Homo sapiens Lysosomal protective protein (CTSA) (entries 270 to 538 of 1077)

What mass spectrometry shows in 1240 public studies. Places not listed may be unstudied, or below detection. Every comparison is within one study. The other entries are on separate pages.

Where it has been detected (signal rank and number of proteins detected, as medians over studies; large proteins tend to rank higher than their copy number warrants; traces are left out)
- lung  rank 1400 of 4700 (7 studies, 1100 to 2100)
- bone marrow leukemic blasts  rank 970 of 2200 (1 study)
- liver  rank 1400 of 4800 (18 studies, middle half 1300 to 1800)
- HUVEC-CS cells  rank 1600 of 5900 (1 study)
- MV4-11 cells  rank 1700 of 6300 (6 studies, 1500 to 2400)
- 1411H cells  rank 950 of 2100 (1 study)
- BPH1 cells  rank 830 of 1600 (1 study)
- ME-1 cells  rank 1600 of 5800 (1 study)
- OCI-AML5 cells  rank 1600 of 5900 (1 study)
- 786-O cells  rank 970 of 2200 (1 study)
- OVCAR-3 cells  rank 1800 of 7300 (3 studies, 1300 to 2400)
- OE33 cells  rank 1400 of 4600 (2 studies, 1200 to 1600)
- H1944 cells  rank 1100 of 2700 (1 study)
- ovarian clear cell carcinoma cells  rank 1600 of 6100 (1 study)
- gingival fibroblasts (Homo sapiens with Human alphaherpesvirus 1)  rank 1500 of 5200 (1 study)
- differentiated neural progenitor cells  rank 1600 of 5900 (1 study)
- THP-1 macrophages  rank 1500 of 4800 (8 studies, middle half 1100 to 1900)
- head and neck squamous cell carcinoma tumor  rank 2000 of 9200 (1 study)
- 293T cells (Homo sapiens with Severe acute respiratory syndrome coronavirus 2)  rank 1800 of 7600 (1 study)
- 1321N1 cells  rank 2200 of 11000 (1 study)
- LN-229 cells  rank 940 of 2000 (2 studies, 670 to 1200)
- MIA PaCa-2 cells  rank 1500 of 5200 (11 studies, middle half 1200 to 1800)
- astrocytes  rank 1500 of 4800 (2 studies, 490 to 2400)
- 293T cells  rank 1900 of 7600 (1 study)
- naive B cells  rank 910 of 1800 (1 study)
- CD4+ CAR-T cells  rank 1500 of 5100 (1 study)
- coronary artery endothelial cells  rank 1300 of 3900 (4 studies, 360 to 1900)
- A375R cells  rank 1600 of 5600 (1 study)
- leukemic stem/progenitor cells  rank 1900 of 7800 (1 study)
- H226 cells  rank 1200 of 3100 (1 study)
- occipital artery  rank 1400 of 4200 (1 study)
- cerebrospinal fluid  rank 780 of 1300 (4 studies, 680 to 1100)
- epithelial cells  rank 1200 of 2900 (1 study)
- HSC-6 cells  rank 1200 of 3200 (1 study)
- patient-derived glioblastoma cells  rank 1400 of 4100 (1 study)
- OECM-1 cells  rank 1800 of 6700 (1 study)
- skin  rank 1200 of 3200 (8 studies, middle half 810 to 1500)
- A-498 cells  rank 1600 of 5300 (2 studies)
- iPSC-derived myoblasts  rank 1700 of 5700 (1 study)
- NCI-H1650 cells  rank 1300 of 3300 (1 study)
- jejunal enteroids  rank 1800 of 6700 (1 study)
- bronchial epithelial cells (Homo sapiens with Severe acute respiratory syndrome-related coronavirus)  rank 1600 of 5400 (1 study)
- Huh-7 Lunet cells  rank 1100 of 2700 (1 study)
- BT-20 cells  rank 1700 of 6000 (2 studies, 1400 to 2100)
- cytotrophoblast progenitor cells  rank 1200 of 2900 (1 study)
- THP-1 macrophages (Homo sapiens with Vaccinia virus)  rank 1900 of 7200 (1 study)
- Huh7 cells (Homo sapiens with SARS coronavirus)  rank 1800 of 6500 (1 study)
- SW480 cells  rank 1800 of 6700 (8 studies, middle half 1700 to 2200)
- menstrual blood-derived mesenchymal stem cells  rank 800 of 1300 (1 study)
- SK-N-SH cells (Homo sapiens with West Nile virus)  rank 1300 of 3200 (1 study)
- Huh7 cells (Homo sapiens with Poliovirus)  rank 940 of 1800 (1 study)
- Panc 10.05 cells  rank 1600 of 5500 (1 study)
- cholangiocytes  rank 1900 of 7500 (1 study)
- Capan-2 cells  rank 1100 of 2400 (3 studies, 1000 to 1200)
- jejunal enterocytes  rank 1800 of 6200 (1 study)
- alveolar type 2 epithelial cells  rank 1100 of 2600 (1 study)
- carotid artery  rank 1000 of 2200 (1 study)
- OV231 cells  rank 1900 of 7200 (1 study)
- luminal progenitor cells  rank 1700 of 5800 (1 study)
- primary hepatocytes  rank 1700 of 5400 (2 studies, 1500 to 1800)
- neurons  rank 1700 of 5800 (1 study)
- myoblasts  rank 1200 of 2700 (2 studies, 1100 to 1300)
- DAOY cells  rank 1700 of 5900 (2 studies, 1300 to 2200)
- MCF10A cells  rank 1800 of 6300 (7 studies, 1200 to 4000)
- monocytes  rank 1200 of 2800 (3 studies, 1100 to 1500)
- HT-29 cells  rank 1900 of 7100 (6 studies, 1300 to 2800)
- RH36 cells  rank 1500 of 4300 (1 study)
- BT40 cells  rank 1600 of 4600 (1 study)
- teratoma  rank 1300 of 3400 (1 study)
- double-positive cells  rank 1700 of 5800 (1 study)
- H441 cells  rank 2000 of 7700 (2 studies, 1400 to 2600)
- intestinal organoid monolayers (Homo sapiens with microbial community)  rank 1800 of 6300 (1 study)
- hepatic progenitor cells  rank 1300 of 3400 (1 study)
- HEK293A cells  rank 1500 of 4400 (1 study)
- Huh7 cells (Homo sapiens with Zika virus)  rank 970 of 1800 (1 study)
- RPTEC/TERT1 cells  rank 1300 of 3300 (2 studies, 1200 to 1500)
- pelvis bone marrow  rank 1700 of 5500 (1 study)
- lung tumor  rank 1600 of 4700 (5 studies, 1000 to 2300)
- iPSC-derived midbrain dopaminergic neurons  rank 1900 of 6800 (2 studies, 750 to 3100)
- ECRF24 cells  rank 1300 of 3300 (1 study)
- synovial membrane  rank 1900 of 7000 (1 study)
- gastric tumor stroma  rank 920 of 1500 (1 study)
- A549 cells  rank 1900 of 6300 (23 studies, middle half 1400 to 2500)
- hTERT RPE-1 cells  rank 2000 of 7100 (3 studies, 1400 to 2000)
- A673 cells  rank 1800 of 5900 (2 studies, 1400 to 2200)
- CD4+CCR6+ T cells  rank 1700 of 5000 (1 study)
- PC-3 cells  rank 1800 of 5800 (10 studies, middle half 1400 to 2100)
- IGROV1 cells  rank 1700 of 5200 (1 study)
- proximal colon  rank 930 of 1600 (1 study)
- MelJuSo cells  rank 1700 of 5000 (2 studies, 1100 to 2300)
- iPSC-derived neurons  rank 2000 of 6800 (6 studies, 1600 to 4100)
- HaCaT cells  rank 2000 of 7100 (4 studies, 1200 to 2100)
- 3D bone model  rank 1400 of 3300 (1 study)
- AC16 cells (Homo sapiens with Severe acute respiratory syndrome coronavirus 2)  rank 1600 of 4400 (1 study)
- pancreatic stroma  rank 1100 of 2000 (1 study)
- MCF-7 cells  rank 1600 of 4400 (30 studies, middle half 1300 to 1900)
- choroid plexus organoids  rank 1900 of 6300 (1 study)
- glomeruli  rank 1400 of 3300 (2 studies, 240 to 2500)
- SK-N-SH cells (Homo sapiens with Severe acute respiratory syndrome coronavirus 2)  rank 1700 of 4600 (1 study)
- 92-1 cells  rank 1300 of 2900 (1 study)
- myoblasts (Homo sapiens with Zika virus)  rank 1400 of 3300 (1 study)
- intrahepatic cholangiocarcinoma cell lines  rank 1300 of 2700 (1 study)
- vertebra  rank 1900 of 5700 (1 study)
- sputum  rank 1100 of 1800 (1 study)
- urothelial tumor cells  rank 1500 of 3700 (1 study)
- aortic smooth muscle cells  rank 1800 of 5300 (1 study)
- BT-474 cells  rank 1900 of 5800 (4 studies, 820 to 2500)
- nasal secretions  rank 920 of 1400 (1 study)
- dermal microvascular endothelial cells  rank 2000 of 6700 (2 studies, 1400 to 2700)
- bone marrow plasma cells  rank 1700 of 4900 (2 studies)
- colorectal tumor  rank 1600 of 4000 (5 studies, 1200 to 2400)
- articular chondrocytes  rank 1600 of 4000 (2 studies, 150 to 3000)
- neural progenitor cells  rank 2000 of 6500 (4 studies, 570 to 4400)
- KURAMOCHI cells  rank 1800 of 5100 (1 study)
- SNU-387 cells  rank 2000 of 6300 (2 studies, 1700 to 2300)
- honeycomb cyst airway  rank 1500 of 3500 (1 study)
- mural thrombus  rank 1000 of 1700 (1 study)
- distal colon  rank 990 of 1600 (1 study)
- THP-1 cells  rank 1700 of 4800 (16 studies, middle half 1400 to 2200)
- osteosarcoma cells  rank 2100 of 7100 (1 study)
- UMRC-2 cells  rank 1200 of 2400 (1 study)
- U2OS cells  rank 1800 of 5200 (18 studies, middle half 1400 to 2200)
- tear fluid  rank 1400 of 3000 (5 studies, 800 to 2000)
- SNU-423 cells  rank 2100 of 6600 (1 study)
- patient-derived tumoroids  rank 2100 of 6600 (1 study)
- T cells  rank 1400 of 3000 (3 studies, 1100 to 1400)
- bronchial epithelial cells  rank 1700 of 4600 (2 studies, 1700 to 1800)
- jejunal mucosa  rank 2000 of 6400 (1 study)
- triple-negative breast cancer cells  rank 1200 of 2300 (1 study)
- Huh7 cells (Homo sapiens with MERS coronavirus)  rank 2100 of 6900 (1 study)
- epidermis  rank 970 of 1400 (2 studies, 670 to 1300)
- cerebral organoids  rank 2000 of 6100 (7 studies, 1600 to 4400)
- H1975 cells  rank 1400 of 3000 (1 study)
- bronchial epithelial cells (Homo sapiens with Severe acute respiratory syndrome coronavirus 2)  rank 1900 of 5400 (1 study)
- monocytes (Homo sapiens with Zika virus)  rank 1400 of 2800 (1 study)
- MDA-MB-231 cells  rank 1800 of 4900 (30 studies, middle half 1100 to 2000)
- ovarian carcinoma  rank 1700 of 4400 (1 study)
- K029A cells  rank 2100 of 6600 (1 study)
- MDA-MB-231-LM2 cells  rank 1900 of 5600 (1 study)
- Hep3B2.1-7 cells  rank 2100 of 6600 (1 study)
- EOL-1 cells  rank 2000 of 5900 (1 study)
- gastric tumor tissue  rank 990 of 1500 (1 study)
- SW620 cells  rank 2100 of 6700 (4 studies, 1700 to 2500)
- CD8+ T cells  rank 1100 of 1700 (2 studies, 890 to 1300)
- COR-L24 cells  rank 2400 of 8500 (1 study)
- BJ-5ta cells  rank 2100 of 6400 (1 study)
- U1 cells (Homo sapiens with Human immunodeficiency virus 1)  rank 2100 of 6400 (1 study)
- kidney tubules  rank 1800 of 5000 (1 study)
- hepatocytes  rank 1600 of 3500 (7 studies, 890 to 1700)
- craniopharyngioma  rank 1900 of 5300 (1 study)
- SW48 cells  rank 1500 of 3400 (1 study)
- CD34+ bone marrow cells  rank 1700 of 4100 (1 study)
- rectal cancer  rank 1700 of 4000 (1 study)
- urinary bladder  rank 1800 of 4600 (1 study)
- brain microvascular endothelial cells  rank 1800 of 4900 (5 studies, 1600 to 2500)
- iPSC-derived neural cells  rank 2400 of 8300 (1 study)
- WPMY-1 cells  rank 1500 of 3100 (1 study)
- JHOC-5 cells  rank 2200 of 6900 (2 studies, 1800 to 2600)
- N/TERT keratinocytes  rank 1800 of 4700 (1 study)
- myocardium  rank 2100 of 6000 (1 study)
- HPAC cells  rank 1300 of 2400 (3 studies, 1300 to 2100)
- mammary xenograft tumor (Homo sapiens with Mus musculus)  rank 2400 of 8100 (1 study)
- UPMM2 cells  rank 1500 of 3000 (1 study)
- dermal lymphatic endothelial cells  rank 1800 of 4600 (1 study)
- MOLT-16 cells  rank 1500 of 3400 (1 study)
- CFPAC-1 cells  rank 1300 of 2300 (1 study)
- germinal vesicle oocytes  rank 2100 of 6000 (1 study)
- SH-SY5Y cells  rank 2300 of 7500 (12 studies, middle half 1500 to 2700)
- tonsil  rank 1900 of 5000 (1 study)
- HK-2 cells  rank 1800 of 4600 (2 studies, 1100 to 2600)
- UPMD2 cells  rank 1500 of 3200 (1 study)
- SK-N-BE(2)-C cells  rank 1800 of 4700 (1 study)
- monocyte-derived dendritic cells  rank 1200 of 2100 (1 study)
- colorectal cancer organoids  rank 1800 of 4600 (4 studies, 630 to 2300)
- lymphoma cell lines  rank 2600 of 9100 (1 study)
- olfactory neuroepithelial cells  rank 1500 of 2900 (1 study)
- skin organoid epidermis  rank 2300 of 7100 (1 study)
- SK-OV-3 cells  rank 1900 of 4800 (3 studies, 1900 to 2700)
- Kasumi-1 cells  rank 1800 of 4500 (3 studies, 990 to 2200)
- A549 cells (Homo sapiens with Influenza A virus)  rank 2300 of 7100 (4 studies, 660 to 2700)
- internal thoracic artery endothelial cells  rank 1500 of 3000 (1 study)
- Ishikawa cells  rank 2000 of 5400 (2 studies, 1800 to 2200)
- hematopoietic stem cells  rank 1600 of 3500 (1 study)
- A431 cells  rank 2400 of 7900 (3 studies, 2400 to 2700)
- PLB-985 cells  rank 2100 of 5900 (1 study)
- SW480 and SW620 cells  rank 1700 of 3700 (1 study)
- placenta  rank 1200 of 2100 (2 studies, 1100 to 1400)
- bronchoalveolar lavage fluid  rank 1600 of 3300 (2 studies, 620 to 2500)
- PNT1A cells  rank 2000 of 5300 (1 study)
- medulla oblongata  rank 1500 of 2900 (1 study)
- SNU-C5 cells (Homo sapiens with Escherichia coli)  rank 2600 of 9100 (1 study)
- oocytes  rank 1200 of 1900 (1 study)
- diffuse intrinsic pontine glioma cells  rank 1600 of 3300 (1 study)
- cartilage chondrocytes  rank 1500 of 3100 (1 study)
- exocrine pancreas parenchyma  rank 1400 of 2500 (1 study)
- 2-cell embryo  rank 2200 of 6100 (1 study)
- BT-549 cells  rank 2300 of 7000 (3 studies, 1300 to 2800)
- A549 cells (Homo sapiens with Human adenovirus C serotype 5)  rank 2100 of 5600 (1 study)
- UPMM3 cells  rank 1600 of 3200 (1 study)
- mammary epithelial and breast cancer cell lines  rank 1800 of 4300 (1 study)
- SW1710 cells  rank 1400 of 2500 (1 study)
- activated CD4+ T cells  rank 1700 of 3400 (1 study)
- MOLM-13 cells  rank 2200 of 5800 (3 studies, 1700 to 2200)
- QH cells  rank 1700 of 3500 (1 study)
- OE19 cells  rank 1600 of 3200 (1 study)
- prostate cancer cells  rank 2400 of 7100 (3 studies, 1300 to 3800)
- BxPC-3 cells  rank 1600 of 3400 (2 studies)
- nasal mucosa  rank 1800 of 4000 (1 study)
- induced regulatory T cells  rank 1700 of 3500 (1 study)
- SUM159PT cells  rank 2100 of 5600 (5 studies, 1600 to 2800)
- ACHN cells  rank 1700 of 3400 (1 study)
- LS180 cells  rank 3000 of 11000 (1 study)
- giant cell tumor of bone cells  rank 2400 of 7000 (1 study)
- urothelial tumoroids  rank 1800 of 3800 (1 study)
- pelvis  rank 2100 of 5400 (1 study)
- NUGC-4 cells  rank 1400 of 2300 (1 study)
- decidua  rank 1300 of 1900 (1 study)
- keratinocytes  rank 1800 of 4000 (5 studies, 1200 to 2400)
- 451Lu cells  rank 1800 of 4000 (1 study)
- TEX cells  rank 2400 of 6800 (1 study)
- Caki-1 cells  rank 1500 of 2800 (2 studies, 1400 to 1700)
- HaCaT cells (Homo sapiens with Human alphaherpesvirus 1)  rank 2200 of 5800 (1 study)
- breast tumor  rank 1700 of 3200 (3 studies, 1100 to 1700)
- SNU-C5 cells  rank 2600 of 8000 (1 study)
- A375 cells  rank 2300 of 6100 (9 studies, middle half 1400 to 2400)
- CHME3 cells  rank 1800 of 3800 (1 study)
- tumor  rank 2300 of 6200 (1 study)
- trophectoderm stem cells  rank 1600 of 3000 (1 study)
- D283 Med cells  rank 2900 of 9600 (1 study)
- prostate tumor orthograft (Homo sapiens with Mus musculus)  rank 1600 of 3000 (1 study)
- BJ fibroblasts  rank 1500 of 2500 (1 study)
- HPDE cells  rank 1500 of 2500 (1 study)
- sonicate fluid  rank 1600 of 2700 (1 study)
- LPS141 cells  rank 2400 of 6600 (1 study)
- SUIT-2 cells  rank 1500 of 2500 (1 study)
- SKOV3-IP1 cells  rank 2400 of 6300 (1 study)
- KCNR cells  rank 2800 of 8700 (1 study)
- KM12 cells  rank 2200 of 5500 (2 studies, 1200 to 3200)
- mobilized peripheral blood CD34+ cells  rank 2700 of 8300 (1 study)
- pancreatic cancer cells  rank 2400 of 6300 (3 studies, 740 to 3500)
- ML-2 cells  rank 2300 of 5800 (1 study)
- DU145 cells  rank 2400 of 6200 (2 studies, 2100 to 2600)
- BE(2)-C cells  rank 2200 of 5400 (2 studies, 1900 to 2500)
- CCRF-CEM cells  rank 1800 of 3600 (1 study)
- DLD-1 cells  rank 2500 of 6600 (5 studies, 1600 to 3300)
- CaOV3 cells  rank 2200 of 5000 (1 study)
- CD34+ hematopoietic stem/progenitor cells  rank 2500 of 7000 (1 study)
- CHLA-266 cells  rank 1600 of 2700 (1 study)
- skull bone marrow  rank 2000 of 4300 (1 study)
- stem cell-derived islets  rank 2100 of 4700 (1 study)
- Caki-2 cells  rank 1800 of 3300 (1 study)
- K562 cells  rank 2500 of 6500 (16 studies, middle half 1700 to 3000)
- temporal artery  rank 2000 of 4200 (1 study)
- RERF-LC-KJ cells  rank 1800 of 3300 (1 study)
- iPSC-derived podocytes  rank 1800 of 3400 (1 study)
- CD8+ CAR-T cells  rank 2500 of 6400 (1 study)
- Mast97 cells  rank 2900 of 8700 (1 study)
- kidney organoids  rank 1900 of 3800 (2 studies, 1900 to 2000)
- OCI-AML2 cells  rank 2200 of 5200 (2 studies, 2100 to 2400)
- LP-1 cells  rank 2800 of 8100 (1 study)
- LUHMES cells  rank 2100 of 4700 (2 studies, 1500 to 2800)
- OVCAR-8 cells  rank 2400 of 6000 (3 studies, 1300 to 3300)
- MEG-01 cells  rank 2700 of 7300 (2 studies, 460 to 4900)
- intestine  rank 1500 of 2200 (1 study)
- MEL202 R625G-DEG cells  rank 2800 of 7900 (1 study)
- breast cell lines  rank 1500 of 2300 (1 study)
- iPS cells  rank 2000 of 3800 (4 studies, 1700 to 2300)
- MD55A3 cells  rank 2800 of 7700 (1 study)
- HCT-15 cells  rank 2400 of 5900 (2 studies, 1500 to 3400)